## Bile acids in mouse duodenum after cefoperazone versus vehicle

This comparison measures bile acids by targeted LC-MS/MS in duodenal samples from mice given cefoperazone, a broad-spectrum antibiotic, or a vehicle. Bile acids made in the liver enter the duodenum, and part of what the liver secretes was reabsorbed from the gut after bacterial modification. Bacteria both remove the amino-acid conjugate and produce secondary bile acids such as deoxycholic, lithocholic, hyodeoxycholic and omega-muricholic acid.

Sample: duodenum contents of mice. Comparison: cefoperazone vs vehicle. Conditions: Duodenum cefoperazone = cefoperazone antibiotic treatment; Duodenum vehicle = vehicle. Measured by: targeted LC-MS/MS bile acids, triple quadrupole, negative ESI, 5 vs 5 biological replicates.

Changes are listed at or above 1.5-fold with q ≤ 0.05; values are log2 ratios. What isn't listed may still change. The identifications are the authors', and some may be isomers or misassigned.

Of 17 compounds tested, none was higher and 12 lower in “Duodenum cefoperazone” than in “Duodenum vehicle”.

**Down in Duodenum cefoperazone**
- Taurodeoxycholic acid  -8.2, 5/5 agree
- Omega-muricholic acid  -5.9, 5/5 agree
- beta-Muricholic acid  -4.8, 5/5 agree
- Hyodeoxycholic acid  -4.6, 4/4 agree
- Hyocholic acid  -2.9, 5/5 agree
- Glycocholic acid  -2.6, 5/5 agree
- alpha-Muricholic acid  -2.6, 5/5 agree
- Glycodeoxycholic acid  -1.8, 5/5 agree
- Taurolithocholic acid  -1.5, 5/5 agree
- Cholic acid  -1.3, 5/5 agree
- Lithocholic acid  -1.1, 5/5 agree

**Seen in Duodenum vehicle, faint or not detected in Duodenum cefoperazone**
- Deoxycholic acid  4/5 replicates

Bacterially derived species fall most steeply, taurodeoxycholic acid by about 300-fold and omega-muricholic and hyodeoxycholic acid many-fold. Deoxycholic acid was not detected after treatment. This indicates that secondary bile acids returned to the liver and resecreted depend on the gut microbiota.